Small molecules in unstimulated mouse bone marrow-derived macrophages, reversed-phase positive-ion LC-MS

These are untreated mouse bone marrow-derived macrophages, grown with M-CSF-containing L929 supernatant and fetal bovine serum. They served as controls in a study tracing the metabolism of engulfed bacteria. Cell pellets were extracted with methanol, acetonitrile and water and analysed by reversed-phase LC-MS in positive-ion mode, which captures amines, amino acids, carnitines and similar bases.

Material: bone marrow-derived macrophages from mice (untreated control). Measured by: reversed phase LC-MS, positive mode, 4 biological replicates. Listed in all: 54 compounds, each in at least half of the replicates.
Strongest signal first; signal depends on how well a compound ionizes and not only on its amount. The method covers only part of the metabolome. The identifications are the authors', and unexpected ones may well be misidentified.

| rank | molecule | seen in |
| --- | --- | --- |
| 1 | Choline | 4/4 |
| 2 | Creatine | 4/4 |
| 3 | CAR 16:0 | 4/4 |
| 4 | Carnitine | 4/4 |
| 5 | Lysine | 4/4 |
| 6 | Proline | 4/4 |
| 7 | Leucine or Isoleucine | 4/4 |
| 8 | CAR 18:1 | 4/4 |
| 9 | Arginine | 4/4 |
| 10 | Valine | 4/4 |
| 11 | Spermidine | 4/4 |
| 12 | CAR 18:0 | 4/4 |
| 13 | gamma-Glutamylputrescine | 4/4 |
| 14 | Acetylcholine | 4/4 |
| 15 | Phenylalanine | 4/4 |
| 16 | Glutamic acid | 4/4 |
| 17 | N-Acetylornithine | 4/4 |
| 18 | Cytosine | 4/4 |
| 19 | Tryptophan | 4/4 |
| 20 | Methionine | 4/4 |
| 21 | Glutamine | 4/4 |
| 22 | Pyridoxal | 4/4 |
| 23 | CAR 14:0 | 4/4 |
| 24 | gamma-Glutamyl-gamma-aminobutyric acid | 4/4 |
| 25 | Methionine sulfoxide | 4/4 |
| 26 | CAR 16:1 | 4/4 |
| 27 | Alanine | 4/4 |
| 28 | CAR 2:0 | 4/4 |
| 29 | NAD+ | 4/4 |
| 30 | Histidine | 4/4 |
| 31 | CAR 3:0 | 4/4 |
| 32 | N-Acetylcitrulline | 4/4 |
| 33 | gamma-Glutamylalanine | 4/4 |
| 34 | Creatinine | 4/4 |
| 35 | Nicotinamide | 4/4 |
| 36 | Threonine | 4/4 |
| 37 | trans-4-Hydroxyproline | 4/4 |
| 38 | Dimethylglycine | 4/4 |
| 39 | Spermine | 4/4 |
| 40 | Indole-3-acetic acid | 4/4 |
| 41 | gamma-Glutamylglutamine | 4/4 |
| 42 | Guanidoacetic acid | 4/4 |
| 43 | CAR 18:2 | 4/4 |
| 44 | Cysteine | 4/4 |
| 45 | Carnosine | 4/4 |
| 46 | CAR 5:0;O | 4/4 |
| 47 | Ornithine | 4/4 |
| 48 | Guanine | 4/4 |
| 49 | CAR 5:0 | 4/4 |
| 50 | Putrescine | 4/4 |
| 51 | Guanosine | 4/4 |
| 52 | gamma-Glutamylcysteine | 4/4 |
| 53 | Cystathionine | 4/4 |
| 54 | S-Adenosylmethionine | 3/4 |

Choline, creatine, free carnitine and long-chain acylcarnitines such as CAR 16:0 and CAR 18:1 are among the strongest signals, alongside essential amino acids like lysine and leucine or isoleucine. The ranking partly reflects how efficiently each compound ionizes.